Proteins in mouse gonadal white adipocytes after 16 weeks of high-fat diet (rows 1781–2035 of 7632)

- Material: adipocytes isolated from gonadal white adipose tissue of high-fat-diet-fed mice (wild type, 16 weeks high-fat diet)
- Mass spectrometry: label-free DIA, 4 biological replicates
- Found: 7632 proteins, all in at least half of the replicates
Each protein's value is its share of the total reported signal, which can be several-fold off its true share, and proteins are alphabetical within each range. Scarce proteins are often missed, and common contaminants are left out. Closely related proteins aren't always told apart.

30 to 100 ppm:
- 1600014C10Rik
- Aars1
- Abcb9
- Abcc1
- Abi1
- Acsl4
- Acsl5
- Ada
- Add1
- Adgre1
- Adgre5
- Adprh
- Adprs
- Afg3l2
- Agk
- Aimp2
- Aip
- Akap1
- Akap12
- Akt2
- Alad
- Aldh1a1
- Aldh3b1
- Aldh5a1
- Ankfy1
- Ankle2
- Ankrd40
- Ap1m1
- Ap3d1
- Apoa2
- Apobr
- Arf6
- Arhgap17
- Arhgef1
- Arhgef2
- Arsa
- Aspscr1
- Atp13a1
- Atp9a
- Atxn10
- Bag3
- Brk1
- Bst2
- Bub1
- Bub3
- C1qc
- C4b
- Camk1
- Cbl
- Ccdc47
- Cd200
- Cdv3
- Chchd2
- Clip2
- Clpp
- Col4a1
- Cops4
- Cops5
- Coro7
- Creld2
- Crk
- Crkl
- Cryl1
- Cryzl2
- Csad
- Csnk2a1
- Csrp1
- Ctnnb1
- Ctnnd1
- Ctsf
- Cyp2e1
- Ddah1
- Des
- Dhcr7
- Dnaja3
- Dnajc13
- Dnajc8
- Dnm1
- Dnm3
- Dock2
- Dpp3
- Eif2a
- Eif2b5
- Eif5b
- Emc7
- Emd
- Etfrf1
- Exoc4
- Exoc6b
- F2rl2
- Fam162a
- Fam241a
- Farsb
- Fcgrt
- Fgg
- Fhl3
- Fkbp3
- Fkbp7
- Galns
- Gart
- Gcc1
- Gclm
- Gla
- Golt1b
- Gsdmd
- Gstt2
- Gvin1
- Hdac2
- Hdhd2
- Hgsnat
- Hmgcs1
- Hsph1
- Htra2
- Iah1
- Ifngr1
- Ighg3
- Ilf3
- Ilvbl
- Inmt
- Itga5
- Itih5
- Jpt1
- Kif13b
- Lamtor4
- Lars1
- Leng9
- Lifr
- Lims2
- Lsm4
- Lsm8
- Map2k1
- Matr3
- Metap2
- Mindy1
- Mogs
- Mtch1
- Mtmr2
- Mug1
- Nagpa
- Nckap1
- Ndufv3
- Nif3l1
- Nipsnap3b
- Nit2
- Nop58
- Npepps
- Npr1
- Nqo2
- Nup58
- Ociad1
- Oxsr1
- Palm
- Pck2
- Pcyt1a
- Pdcd5
- Pdk2
- Pdxdc1
- Pgam5
- Pgm2
- Phyh
- Pitpnb
- Ppm1a
- Ppp1r7
- Ppp2r1b
- Prpf8
- Prrc1
- Psmd8
- Ptges2
- Ptpmt1
- Puf60
- Pycr2
- QNG1
- Rab31
- Rab32
- Rab5b
- Rabif
- Rbbp4
- Rbms1
- Rbp1
- Rcc1
- Rcc2
- Rcn3
- Rhob
- Rnf213
- Rpe
- Rtn2
- Rufy1
- Safb2
- Sbds
- Scarb1
- Sccpdh
- Scfd1
- Sec13
- Sec23a
- Sec24b
- Sec24d
- Selenof
- Sf1
- Sf3b1
- Sf3b3
- Sh3gl1
- Sh3glb2
- Sh3kbp1
- Sh3pxd2b
- Slc66a3
- Slk
- Smc3
- Snrpa
- Spag9
- Spg21
- Spg7
- Sqstm1
- Srrt
- Srsf5
- Stx4
- Sugt1
- Syap1
- Tars1
- Tax1bp3
- Tbc1d13
- Thrap3
- Ticrr
- Timm44
- Timm8b
- Tmem115
- Tmem151b
- Tmem160
- Tmem30a
- Tnfaip8l2
- Tns3
- Tomm22
- Tomm5
- Tpm2
- Tppp3
- Tra2b
- Trappc4
- Trmt12
- Ttn
- Txnrd2
- Ube2d2
- Ube2g2
- Ufd1
- Ufsp2
- Upf1
- Usp9x
- Vars1
- Vasp
- Vkorc1
- Vps11
- Vps16
- Vps26b
- Vps45
- Xpnpep1
- Yars1
- Zw10